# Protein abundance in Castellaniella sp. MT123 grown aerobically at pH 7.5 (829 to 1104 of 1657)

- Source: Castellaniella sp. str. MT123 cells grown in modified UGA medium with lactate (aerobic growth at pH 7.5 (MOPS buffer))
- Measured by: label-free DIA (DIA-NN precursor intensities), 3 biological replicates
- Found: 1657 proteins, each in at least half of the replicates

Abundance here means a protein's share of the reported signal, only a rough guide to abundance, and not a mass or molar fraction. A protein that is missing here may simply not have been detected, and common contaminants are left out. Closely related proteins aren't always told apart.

gene	protein	amount (%)
GFF1103	tRNA-2-methylthio-N(6)-dimethylallyladenosine synthase	0.016
GFF823	Transcriptional regulator MraZ	0.016
GFF2408	Orotate phosphoribosyltransferase	0.016
GFF787	hypothetical protein	0.016
GFF1753	hypothetical protein	0.016
GFF346	hypothetical protein	0.016
GFF2976	Ribosome maturation factor RimP	0.016
GFF946	hypothetical protein	0.016
GFF658	Succinyl-CoA--L-malate CoA-transferase beta subunit	0.016
GFF1122	hypothetical protein	0.016
GFF588	Glutamine transport ATP-binding protein GlnQ	0.016
GFF550		0.016
GFF1684	Energy-coupling factor transporter ATP-binding protein EcfA2	0.016
GFF220	23S rRNA (guanosine-2'-O-)-methyltransferase RlmB	0.016
GFF22	Flagellar protein FliS	0.016
GFF57	Flagellar biosynthesis protein FlhA	0.016
GFF2546	5-formyltetrahydrofolate cyclo-ligase	0.016
GFF1234	Mercuric transport protein periplasmic component	0.016
GFF685	tRNA (guanine-N(7)-)-methyltransferase	0.015
GFF2943	Glucose-6-phosphate isomerase	0.015
GFF1284	Serine acetyltransferase	0.015
GFF3020	3-oxoacyl-[acyl-carrier-protein] reductase FabG	0.015
GFF770	Thymidylate synthase	0.015
GFF752	Solute-binding protein	0.015
GFF2463	Serine/threonine-protein kinase HipA	0.015
GFF27	Flagellar M-ring protein	0.015
GFF803	putative hydrolase YxeP	0.015
GFF1819	Acyl-coenzyme A dehydrogenase	0.015
GFF1670	Sensor protein FixL	0.015
GFF2428	tRNA U34 carboxymethyltransferase	0.015
GFF2284	Membrane-bound lytic murein transglycosylase A	0.015
GFF784	Ribosomal RNA small subunit methyltransferase A	0.015
GFF2465	DNA replication and repair protein RecF	0.015
GFF305	Lipopolysaccharide assembly protein B	0.015
GFF2231	ATP-dependent zinc metalloprotease FtsH	0.015
GFF33	hypothetical protein	0.015
GFF2929	putative phospholipid ABC transporter-binding protein MlaD	0.015
GFF257	Anaerobic regulatory protein	0.015
GFF883	Sensor protein ZraS	0.015
GFF1386	50S ribosomal protein L33	0.015
GFF384	Ferric uptake regulation protein	0.015
GFF1789	Phosphoenolpyruvate-protein phosphotransferase	0.015
GFF1189	hypothetical protein	0.015
GFF999	putative 5-dehydro-4-deoxyglucarate dehydratase	0.014
GFF1674	SCO1 protein	0.014
GFF2648	L-cystine-binding protein FliY	0.014
GFF1006	1,4-dihydroxy-2-naphthoyl-CoA hydrolase	0.014
GFF489	Septum site-determining protein MinC	0.014
GFF1618	Copper transport protein YcnJ	0.014
GFF318	Meso-diaminopimelate D-dehydrogenase	0.014
GFF307	Integration host factor subunit beta	0.014
GFF2843	4-sulfomuconolactone hydrolase	0.014
GFF620	Transcription-repair-coupling factor	0.014
GFF3006	4-hydroxythreonine-4-phosphate dehydrogenase 2	0.014
GFF834	Tellurite methyltransferase	0.014
GFF3031	putative Fe(2+)-trafficking protein	0.014
GFF28	Flagellar motor switch protein FliG	0.014
GFF2915	Phosphoribosyl-ATP pyrophosphatase	0.014
GFF3000	GTP cyclohydrolase FolE2	0.014
GFF686	Proline iminopeptidase	0.014
GFF2087	5'-nucleotidase SurE	0.014
GFF1824	Dihydrolipoyl dehydrogenase	0.014
GFF1529	Putative electron transport protein YccM	0.014
GFF1629	hypothetical protein	0.014
GFF1326	Threonylcarbamoyl-AMP synthase	0.014
GFF2928	putative phospholipid-binding lipoprotein MlaA	0.014
GFF2253	Nicotinamide-nucleotide amidohydrolase PncC	0.014
GFF1823	2-succinyl-6-hydroxy-2,4-cyclohexadiene-1-carboxy late synthase	0.014
GFF1426	Putative peroxiredoxin bcp	0.014
GFF780	D-glycero-beta-D-manno-heptose-1,7-bisphosphate 7-phosphatase	0.014
GFF1648	3-hydroxyacyl-[acyl-carrier-protein] dehydratase FabZ	0.013
GFF1887	High-affinity branched-chain amino acid transport ATP-binding protein LivF	0.013
GFF408	Putative short-chain type dehydrogenase/reductase	0.013
GFF1725	hypothetical protein	0.013
GFF1675	Dihydrolipoyl dehydrogenase	0.013
GFF1836	hypothetical protein	0.013
GFF95	Ribonuclease	0.013
GFF3051	hypothetical protein	0.013
GFF598	DNA ligase	0.013
GFF1068	Nitrate/nitrite transporter NarK	0.013
GFF2560	Glutamine--fructose-6-phosphate aminotransferase [isomerizing]	0.013
GFF2122	Lipopolysaccharide export system ATP-binding protein LptB	0.013
GFF299	Histone deacetylase-like amidohydrolase	0.013
GFF2525	Metal ABC transporter substrate-binding lipoprotein	0.013
GFF2709	Hydroxyacylglutathione hydrolase	0.013
GFF1954	Nicotinate-nucleotide pyrophosphorylase [carboxylating]	0.013
GFF1881	Coenzyme A biosynthesis bifunctional protein CoaBC	0.013
GFF867	High-affinity branched-chain amino acid transport system permease protein LivH	0.013
GFF1038	hypothetical protein	0.013
GFF410	Acyl-CoA dehydrogenase	0.013
GFF1299	L-lactate dehydrogenase	0.013
GFF1504	hypothetical protein	0.013
GFF2121	High-affinity branched-chain amino acid transport ATP-binding protein LivF	0.013
GFF76	Nitric oxide reductase subunit B	0.013
GFF482	Holliday junction ATP-dependent DNA helicase RuvA	0.013
GFF495	HTH-type transcriptional activator CmpR	0.013
GFF1882	Deoxyuridine 5'-triphosphate nucleotidohydrolase	0.013
GFF2473	Alcohol dehydrogenase [acceptor]	0.013
GFF1462	2-haloacrylate reductase	0.013
GFF1358	3-oxoacyl-[acyl-carrier-protein] reductase FabG	0.013
GFF2038	hypothetical protein	0.012
GFF645	DNA mismatch repair protein MutL	0.012
GFF1868	putative ABC transporter ATP-binding protein YheS	0.012
GFF900	Thiol-disulfide oxidoreductase ResA	0.012
GFF1478	Sporulation initiation inhibitor protein Soj	0.012
GFF67	Motility protein A	0.012
GFF112	allantoicase	0.012
GFF1013	hypothetical protein	0.012
GFF2998	Farnesyl diphosphate synthase	0.012
GFF1665	hypothetical protein	0.012
GFF1057	Uracil-DNA glycosylase	0.012
GFF393	Lipopolysaccharide export system ATP-binding protein LptB	0.012
GFF2919	Imidazole glycerol phosphate synthase subunit HisH	0.012
GFF327	hypothetical protein	0.012
GFF3019	Alanine racemase, catabolic	0.012
GFF2926	putative ABC transporter ATP-binding protein YbhF	0.012
GFF455	Solute-binding protein	0.012
GFF3046	hypothetical protein	0.012
GFF2083	23S rRNA (uracil(1939)-C(5))-methyltransferase RlmD	0.012
GFF2528	Diaminopimelate epimerase	0.012
GFF1783	hypothetical protein	0.012
GFF913	3-deoxy-D-manno-octulosonate 8-phosphate phosphatase KdsC	0.012
GFF126	D-amino acid dehydrogenase 1	0.012
GFF2979	30S ribosome-binding factor	0.012
GFF1268	DNA mismatch repair protein MutS	0.012
GFF2825	Methionine aminotransferase	0.012
GFF387	UDP-N-acetylenolpyruvoylglucosamine reductase	0.012
GFF663	Alcohol dehydrogenase [acceptor]	0.012
GFF802	Inositol-1-monophosphatase	0.012
GFF2884	Gamma-glutamyltranspeptidase	0.012
GFF1002	CRP-like cAMP-activated global transcriptional regulator	0.012
GFF2189	4-hydroxyphenylpyruvate dioxygenase	0.012
GFF1143	Ribosomal RNA large subunit methyltransferase E	0.012
GFF1321	Molybdopterin adenylyltransferase	0.012
GFF962	Cell division protein ZapD	0.012
GFF1084	GTP 3',8-cyclase	0.012
GFF2296	ATP synthase epsilon chain	0.012
GFF715	Methyl-accepting chemotaxis protein III	0.012
GFF2201	Biopolymer transport protein ExbD	0.011
GFF1274	CRISPR-associated protein Csy2	0.011
GFF790	Glutamine transport ATP-binding protein GlnQ	0.011
GFF927	putative glutamine ABC transporter permease protein GlnM	0.011
GFF2127	Protocatechuate 4,5-dioxygenase beta chain	0.011
GFF382	NAD kinase	0.011
GFF911	Lipopolysaccharide export system protein LptA	0.011
GFF1596	Ferrous iron permease EfeU	0.011
GFF2074	Bifunctional (p)ppGpp synthase/hydrolase SpoT	0.011
GFF1874	DNA helicase II	0.011
GFF2914	Purine nucleoside phosphoramidase	0.011
GFF1767	hypothetical protein	0.011
GFF380	Ferrochelatase	0.011
GFF1898	Exodeoxyribonuclease 7 large subunit	0.011
GFF331	Protein Ves	0.011
GFF289	Oligoribonuclease	0.011
GFF2468	putative ABC transporter ATP-binding protein	0.011
GFF551	Ribonuclease 3	0.011
GFF1401	Leu/Ile/Val-binding protein	0.011
GFF1878	Riboflavin biosynthesis protein RibF	0.011
GFF815	UDP-N-acetylglucosamine--N-acetylmuramyl-(pentape ptide) pyrophosphoryl-undecaprenol N-acetylglucosamine transferase	0.011
GFF2440	Glucose-1-phosphate thymidylyltransferase 1	0.011
GFF824	Leu/Ile/Val-binding protein	0.011
GFF2993	Protease HtpX	0.011
GFF1308	hypothetical protein	0.011
GFF221	L-methionine gamma-lyase	0.011
GFF1276	CRISPR-associated endonuclease Cas6f/Csy4	0.011
GFF2195	Cell division protein ZapA	0.011
GFF1541	hypothetical protein	0.011
GFF2138	Toluene-4-sulfonate monooxygenase system iron-sulfur subunit TsaM1	0.011
GFF450	L-cystine-binding protein FliY	0.011
GFF1363	Spermidine/putrescine-binding periplasmic protein	0.011
GFF2278	UDP-glucose 4-epimerase	0.011
GFF733	Peptidyl-tRNA hydrolase	0.011
GFF1891	Paraquat-inducible protein B	0.01
GFF1687	N-(5'-phosphoribosyl)anthranilate isomerase	0.01
GFF2699	hypothetical protein	0.01
GFF684	C4-dicarboxylic acid transporter DauA	0.01
GFF2419	7-cyano-7-deazaguanine synthase	0.01
GFF2847	Acetolactate synthase large subunit	0.01
GFF1411	NAD(P)H-dependent FMN reductase	0.01
GFF347	hypothetical protein	0.01
GFF1114	3-octaprenyl-4-hydroxybenzoate carboxy-lyase	0.01
GFF613	Glutamine transport ATP-binding protein GlnQ	0.01
GFF1226	Copper-transporting P-type ATPase	0.01
GFF2910	Thiol:disulfide interchange protein DsbD	0.01
GFF2282	putative thiol:disulfide interchange protein DsbC	0.01
GFF653	putative tautomerase	0.01
GFF1585	Poly(3-hydroxyalkanoate) polymerase subunit PhaC	0.01
GFF364	Leucine-, isoleucine-, valine-, threonine-, and alanine-binding protein	0.01
GFF584	hypothetical protein	0.0099
GFF827	High-affinity branched-chain amino acid transport ATP-binding protein LivF	0.0099
GFF2427	Teichoic acids export ATP-binding protein TagH	0.0098
GFF465	Multidrug resistance protein MdtA	0.0098
GFF1287	Magnesium and cobalt efflux protein CorC	0.0098
GFF919	Cytochrome bd-I ubiquinol oxidase subunit 2	0.0098
GFF1031	3-oxoacyl-[acyl-carrier-protein] synthase 2	0.0098
GFF2515	Cob(I)yrinic acid a,c-diamide adenosyltransferase	0.0097
GFF2738		0.0097
GFF1224	HTH-type transcriptional regulator ZntR	0.0097
GFF2650	2-keto-3-deoxy-L-fuconate dehydrogenase	0.0097
GFF14	Ribosome maturation factor RimM	0.0097
GFF2718	hypothetical protein	0.0096
GFF1591	Poly(3-hydroxyalkanoate) polymerase subunit PhaC	0.0096
GFF2437	putative S-adenosylmethionine-dependent methyltransferase/MSMEI 2290	0.0096
GFF1045	Methane monooxygenase component C	0.0096
GFF536	S-ribosylhomocysteine lyase	0.0095
GFF2716	hypothetical protein	0.0095
GFF1790	HPr-like protein Crh	0.0095
GFF2883	hypothetical protein	0.0095
GFF1201	hypothetical protein	0.0095
GFF2194	hypothetical protein	0.0095
GFF2368	UDP-N-acetylmuramate--L-alanyl-gamma-D-glutamyl-m eso-2,6-diaminoheptandioate ligase	0.0094
GFF2001	N-ethylmaleimide reductase	0.0093
GFF34	Flagellar motor switch protein FliM	0.0092
GFF2129	2-pyrone-4,6-dicarbaxylate hydrolase	0.0092
GFF2651	Pca regulon regulatory protein	0.0092
GFF1988	Oxygen-independent coproporphyrinogen-III oxidase-like protein YqeR	0.0092
GFF623	Phosphoserine phosphatase	0.0091
GFF310	Prephenate dehydrogenase	0.0091
GFF2990	Cytokinin riboside 5'-monophosphate phosphoribohydrolase	0.0091
GFF649	putative phosphatase	0.0091
GFF2496	2,3,4,5-tetrahydropyridine-2,6-dicarboxylate N-acetyltransferase	0.0091
GFF2084	hypothetical protein	0.009
GFF1380	Ribosomal RNA large subunit methyltransferase L	0.009
GFF3043	hypothetical protein	0.009
GFF469	hypothetical protein	0.009
GFF880	Peptide deformylase 1	0.009
GFF1004	NH(3)-dependent NAD(+) synthetase	0.0089
GFF1963	D-erythrose-4-phosphate dehydrogenase	0.0089
GFF897	Molybdopterin-synthase adenylyltransferase	0.0089
GFF2339	Riboflavin biosynthesis protein RibD	0.0088
GFF2822	hypothetical protein	0.0088
GFF317	Phosphoglycolate phosphatase	0.0088
GFF185	Anaerobic regulatory protein	0.0088
GFF805	Magnesium transporter MgtE	0.0087
GFF2481	SCO1 protein	0.0087
GFF1263	Putative formate dehydrogenase	0.0087
GFF1333	Benzoate--CoA ligase	0.0087
GFF2661	2-hydroxy-3-oxopropionate reductase	0.0086
GFF62	Chemotaxis protein methyltransferase	0.0086
GFF400	HTH-type transcriptional regulator BenM	0.0086
GFF1505	hypothetical protein	0.0086
LYZ	Lysozyme C	0.0085
GFF664	Glutarate-semialdehyde dehydrogenase DavD	0.0085
GFF1579	Phosphate acetyltransferase	0.0085
GFF1531	Adenine deaminase	0.0084
GFF21	Flagellar hook-associated protein 2	0.0084
GFF74	Aspartate 1-decarboxylase 2	0.0084
GFF2649	Ureidoglycolate lyase	0.0084
GFF273	Isocitrate lyase	0.0083
GFF881	Methionyl-tRNA formyltransferase	0.0083
GFF854	putative UbiX-like flavin prenyltransferase	0.0083
GFF1646	Lipid-A-disaccharide synthase	0.0083
GFF2659	hypothetical protein	0.0083
GFF1340	Bifunctional protein PaaZ	0.0082
GFF2442	N-acetyl-alpha-D-glucosaminyl-diphospho-ditrans,o ctacis-undecaprenol 4-epimerase	0.0081
GFF1325	N5-carboxyaminoimidazole ribonucleotide synthase	0.0081
GFF66	Motility protein B	0.0081
GFF2797	HTH-type transcriptional repressor DasR	0.0081
GFF1285	tRNA (cytidine/uridine-2'-O-)-methyltransferase TrmJ	0.0081
GFF1837	Putative aliphatic sulfonates transport permease protein SsuC	0.0081
GFF1086	Molybdopterin molybdenumtransferase	0.0081
GFF334	Outer-membrane lipoprotein carrier protein	0.0081
GFF2202	hypothetical protein	0.008
GFF2224	hypothetical protein	0.008
GFF2864	Putative aldehyde dehydrogenase AldA	0.008
GFF2130	4-hydroxy-4-methyl-2-oxoglutarate aldolase/4-carboxy-4-hydroxy-2-oxoadipate aldolase	0.008
GFF2502	Bifunctional ligase/repressor BirA	0.0079
GFF332	Aspartate racemase	0.0079
GFF1331	Leu/Ile/Val-binding protein	0.0079
GFF411	Electron transfer flavoprotein subunit beta	0.0079
GFF2425	dTDP-3-amino-3,6-dideoxy-alpha-D-galactopyranose transaminase	0.0079
GFF2638	Mercuric transport protein periplasmic component	0.0079
GFF625	NADH-quinone oxidoreductase subunit N	0.0078
GFF908	Nitrogen regulatory protein	0.0078
GFF1639	Persistence and stress-resistance toxin PasT	0.0078
GFF1087	Molybdenum cofactor biosynthesis protein B	0.0078